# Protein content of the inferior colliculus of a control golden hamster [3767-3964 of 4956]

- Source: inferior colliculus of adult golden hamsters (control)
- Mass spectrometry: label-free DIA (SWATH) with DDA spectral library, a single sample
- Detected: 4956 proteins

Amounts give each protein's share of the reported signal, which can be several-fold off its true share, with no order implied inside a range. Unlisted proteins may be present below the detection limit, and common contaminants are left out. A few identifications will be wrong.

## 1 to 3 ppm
A0A1U7Q354; A0A1U7Q444; A0A1U7Q5I0; A0A1U7Q771; A0A1U7QAI2; A0A1U7QAK8; A0A1U7QCB7; A0A1U7QJB3; A0A1U7QKV9; A0A1U7QRR4; A0A1U7QT96; A0A1U7QWL9; A0A1U7QYE7; A0A1U7QZ64; A0A1U7R184; A0A1U7R491.
A0A1U7R5M9; A0A1U7R6A9; A0A1U7R7X6; A0A1U7R8N9; A0A1U7R9A9; A0A1U7RAV9; A0A1U7RGZ8; A0A1U7RH03; A0A1U7RH54; A0A1U8BI76; A0A1U8BQH5; A0A1U8BR85; A0A1U8BT74; A0A1U8BUX3; A0A1U8BY52; A0A1U8BYR9.
A0A1U8BZR7; A0A1U8C224; A0A1U8CRV4; A0A1U8CSC5; A0A1U8D4A9; A0A3Q0C9C3; A0A3Q0C9S6; A0A3Q0CB90; A0A3Q0CBE7; A0A3Q0CD88; A0A3Q0CFR4; A0A3Q0CIL9; A0A3Q0CJ82; A0A3Q0CK01; A0A3Q0CL58; A0A3Q0CMK7.
A0A3Q0CMZ0; A0A3Q0CQH8; A0A3Q0CS69; A0A3Q0CT27; A0A3Q0CTW4; A0A3Q0CUT5; A0A3Q0CVD6; A0A3Q0CW58; A0A3Q0CWV2; A0A3Q0CY08; A0A3Q0CZG8; A0A3Q0CZR4; A0A3Q0D002; A0A3Q0D536; A0A3Q0D5J5; A0A3Q0D843.
A0A3Q0D8Z5; A0A3Q0D911; A0A3Q0D9I8; A0A3Q0DBD0; A0A3Q0DF91; A0A3Q0DG48; Double-stranded RNA-specific editase 1 isoform X4 (Adarb1) [A0A1U7Q6E0]; Uncharacterized aarF domain-containing protein kinase 5 isoform X2 (Adck5) [A0A1U7R500]; Adenylate cyclase type 8 (Adcy8) [A0A1U7R0X8]; ADP-dependent glucokinase isoform X1 (Adpgk) [A0A1U7QKU0]; Anaphase-promoting complex subunit 4 (Anapc4) [A0A1U7QJC7]; Ankyrin repeat domain-containing protein 46 (Ankrd46) [A0A1U7Q8D0]; Actin-related protein 2/3 complex subunit (Arpc1b) [A0A1U7R2Z3]; Attractin (Atrn) [Q8VIB7]; Golgi-resident adenosine 3',5'-bisphosphate 3'-phosphatase (Bpnt2) [A0A1U7QFY8]; Lys-63-specific deubiquitinase (Brcc3) [A0A1U8D0T1].
BSD domain-containing protein 1 (Bsdc1) [A0A1U7R4Z7]; Calcium/calmodulin-dependent protein kinase type IV (Camk4) [A0A1U7Q625]; Caspase-3 (CASP3) [Q60431]; CD2 antigen cytoplasmic tail-binding protein 2 (Cd2bp2) [A0A1U7Q575]; Parafibromin (Cdc73) [A0A1U7QS21]; CUGBP Elav-like family member 1 isoform X1 (Celf1) [A0A1U8CM38]; Chromodomain-helicase-DNA-binding protein 3 (Chd3) [A0A1U8BUZ5]; Probable cytosolic iron-sulfur protein assembly protein CIAO1 (Ciao1) [A0A1U7Q9E7]; Chloride channel protein (Clcn3) [A0A1U7QJF2]; CCR4-NOT transcription complex subunit 3 (Cnot3) [A0A1U7R285]; Cullin-9 (Cul9) [A0A1U8BTD5]; Guanine nucleotide exchange C9orf72 homolog (CUNH9orf72) [A0A1U7R4G3]; Disheveled-associated activator of morphogenesis 2 isoform X1 (Daam2) [A0A1U7QQE6]; Deoxyribose-phosphate aldolase (Dera) [A0A1U7Q8L5]; DnaJ homolog subfamily B member 14 (Dnajb14) [A0A1U7QMD9]; DnaJ homolog subfamily C member 10 (Dnajc10) [A0A1U7RIP4].
DNA (cytosine-5)-methyltransferase (Dnmt1) [A0A1U8C5X7]; Protein EFR3 homolog A (Efr3a) [A0A1U7R3L4]; Etoposide-induced protein 2.4 homolog (Ei24) [A0A1U7R4S2]; Translation initiation factor eIF2B subunit alpha (Eif2b1) [A0A1U8CAC2]; Ferredoxin-2, mitochondrial (Fdx2) [A0A1U7QGR0]; Galactocerebrosidase (Galc) [A0A1U7Q4I0]; Polypeptide N-acetylgalactosaminyltransferase (Galnt2) [A0A1U7Q331]; Galactose-1-phosphate uridylyltransferase (Galt) [A0A1U8CH48]; Mannose-1-phosphate guanylyltransferase regulatory subunit alpha (Gmppa) [A0A1U8C0C8]; Mannose-1-phosphate guanylyltransferase catalytic subunit beta (Gmppb) [A0A1U7QX71]; 5-taurinomethyluridine-[tRNA] synthase subunit GTPB3, mitochondrial (Gtpbp3) [A0A3Q0CHN9]; Glycogen [starch] synthase (Gys1) [A0A1U7RAN1]; HECT-type E3 ubiquitin transferase (Hecw2) [A0A1U8CAU0]; Homer protein homolog 2 isoform X3 (Homer2) [A0A1U7QNZ2]; Huntingtin-interacting protein K isoform X1 (Hypk) [A0A1U7QLF2]; Islet cell autoantigen 1 isoform X1 (Ica1) [A0A1U8CQT0].
Kinase (Ip6k1) [A0A3Q0CTC0]; Protein IWS1 homolog (Iws1) [A0A1U7Q7Q7]; LEM domain-containing protein 2 (Lemd2) [A0A3Q0DAQ0]; Serine/threonine-protein kinase LMTK2 (Lmtk2) [A0A1U8C922]; RNA-binding protein 4B (LOC101822619) [A0A1U7Q4Z3]; Influenza virus NS1A-binding protein isoform X1 (LOC101824345) [A0A1U7QCZ8]; Phospholipid transfer protein (LOC101825013) [A0A1U7RB45]; Mitochondrial intermediate peptidase (LOC101825843) [A0A1U7QJN3]; Small ribosomal subunit protein uS14 (LOC101829442) [A0A1U7QY13]; 25/26-hydroxycholesterol 7alpha-hydroxylase (LOC101834951) [A0A1U8BI17]; Signal peptidase complex subunit 3 (LOC101835487) [A0A1U7RHP2]; Dual specificity mitogen-activated protein kinase kinase 7 (Map2k7) [A0A1U7QSV0]; Mitogen-activated protein kinase 14 (Mapk14) [A0A1U7QS76]; Stress-activated protein kinase JNK (Mapk8) [A0A1U8C4B3]; Lysophospholipid acyltransferase 2 isoform X1 (Mboat2) [A0A1U7QMG3]; Tyrosine-protein kinase Mer (Mertk) [A0A1U8BNU6].
Adenylyltransferase and sulfurtransferase MOCS3 (Mocs3) [A0A1U7QA75]; Large ribosomal subunit protein uL2 (Mrpl2) [A0A1U7Q864]; Large ribosomal subunit protein uL3m (Mrpl3) [A0A1U7QLS4]; Small ribosomal subunit protein uS5m (Mrps5) [A0A1U7QBB2]; Protein misato homolog 1 (Msto1) [A0A1U7QVW7]; Peptide chain release factor 1-like, mitochondrial isoform X1 (Mtrf1l) [A0A1U7QH40]; N-alpha-acetyltransferase 20 (Naa20) [A0A1U7QHX6]; N-alpha-acetyltransferase 35, NatC auxiliary subunit (Naa35) [A0A1U7R340]; N-acyl-phosphatidylethanolamine-hydrolyzing phospholipase D (Napepld) [A0A1U7QU16]; N-terminal EF-hand calcium-binding protein 1 (Necab1) [A0A1U7Q9D2]; Nitric oxide synthase (Nos3) [A0A1U7RHA5]; LOW QUALITY PROTEIN: RNA-binding protein Nova-2 (Nova2) [A0A3Q0CDD1]; Probable aminopeptidase NPEPL1 (Npepl1) [A0A1U7QTS1]; Protein odr-4 homolog (Odr4) [A0A1U7QGL7]; ubiquitinyl hydrolase 1 (Otud6b) [A0A1U7Q7N5]; poly(ADP-ribose) glycohydrolase (Parg) [A0A1U7QNP6].
UPF0183 protein C16orf70 homolog (Phaf1) [A0A1U7QL51]; Phosphoethanolamine/phosphocholine phosphatase (Phospho1) [A0A1U7QKL8]; Phosphatidylinositol 3-kinase regulatory subunit beta (Pik3r2) [A0A1U7R564]; Phosphoinositide phospholipase C (Plcd3) [A0A1U7QLL4]; Pleckstrin homology domain-containing family M member 2 (Plekhm2) [A0A1U7QUF4]; Phospholipid phosphatase-related protein type 3 (Plppr3) [A0A1U7R0W4]; Peptidyl-prolyl cis-trans isomerase (Ppil1) [A0A1U7RDM3]; Protein phosphatase Mn(2+)-dependent 1K (Ppm1k) [A0A1U8C157]; Protein phosphatase inhibitor 2 (Ppp1r2) [A0A1U7QDI9]; Serine/threonine-protein phosphatase 2A 55 kDa regulatory subunit B (Ppp2r2d) [A0A1U7Q546]; Interferon-inducible double-stranded RNA-dependent protein kinase activator A isoform X1 (Prkra) [A0A1U7Q7K8]; Protein arginine N-methyltransferase 3 (Prmt3) [A0A1U7QPC6]; LOW QUALITY PROTEIN: protein PRRC2A (Prrc2a) [A0A1U7QVE5]; LOW QUALITY PROTEIN: protein PRRC2C (Prrc2c) [A0A1U8BUG5]; Proteasome assembly chaperone 2 (Psmg2) [A0A1U7QU14]; protein-tyrosine-phosphatase (Ptp4a1) [A0A1U7QQS2].
Tyrosine-protein phosphatase non-receptor type (Ptpn1) [A0A1U7QI71]; Glutamine-rich protein 1 (Qrich1) [A0A3Q0CZ82]; Ras-related protein Rab-30 (Rab30) [A0A1U7Q9N7]; RasGAP-activating-like protein 1 isoform X1 (Rasal1) [A0A1U8C743]; RNA-binding protein 26 (Rbm26) [A0A3Q0CQC9]; RNA-binding protein 3 (Rbm3) [A0A1U7QSL7]; Calcipressin-1 (Rcan1) [A0A3Q0CRK2]; E3 ubiquitin-protein transferase RMND5A (Rmnd5a) [A0A3Q0D1B4]; Ribosomal protein S6 kinase (Rps6ka1) [A0A1U7QUU2]; Protein S100-A13 (S100a13) [A0A1U7R667]; Sec1 family domain-containing protein 2 isoform X1 (Scfd2) [A0A1U7QTX2]; Secretagogin (Scgn) [A0A1U7QFH2]; Semaphorin-4F (Sema4f) [A0A1U7QSN7]; Selenide, water dikinase 2 (Sephs2) [A0A1U7R764]; Plasma protease C1 inhibitor (Serping1) [A0A1U8CDV4]; SH2B adapter protein 1 isoform X2 (Sh2b1) [A0A1U7QC23].
SHC-transforming protein 3 (Shc3) [A0A1U8BIR1]; Sialate O-acetylesterase (Siae) [A0A1U7QMJ5]; Anion exchange protein (Slc4a3) [A0A1U7QBR2]; SWI/SNF-related matrix-associated actin-dependent regulator of chromatin subfamily E member 1 (Smarce1) [A0A1U7QCB4]; Sorting nexin-16 (Snx16) [A0A1U7QG42]; MLN64 N-terminal domain homolog (Stard3nl) [A0A1U7QGM6]; Syntaxin-4 (Stx4) [A0A1U7QBX6]; Synemin isoform X1 (Synm) [A0A1U7RC15]; TGF-beta-activated kinase 1 and MAP3K7-binding protein 3 isoform X2 (Tab3) [A0A1U8CJZ7]; TBC1 domain family member 15 (Tbc1d15) [A0A1U7R5M0]; Thymidine kinase 2, mitochondrial (Tk2) [A0A1U7QGX1]; Transmembrane emp24 domain-containing protein 5 isoform X1 (Tmed5) [A0A1U7R1B8]; Transmembrane protein 106B (Tmem106b) [A0A1U8CDT1]; Transmembrane protein 201 (Tmem201) [A0A1U8C7Q1]; Mitochondrial import receptor subunit TOM5 homolog (Tomm5) [A0A1U7QTH7]; TSC22 domain family protein 2 isoform X1 (Tsc22d2) [A0A1U7QFJ1].
tRNA-splicing endonuclease subunit Sen34 (Tsen34) [A0A1U8CUQ4]; Protein tweety homolog (Ttyh3) [A0A1U7R5S0]; Ubiquitin-conjugating enzyme E2 Q1 (Ube2q1) [A0A1U7QW60]; Ubiquitin-like protein 7 (Ubl7) [A0A1U8BY49]; Uroporphyrinogen decarboxylase (Urod) [A0A1U7QEC4]; Tyrosine--tRNA ligase (Yars2) [A0A1U7R1G3].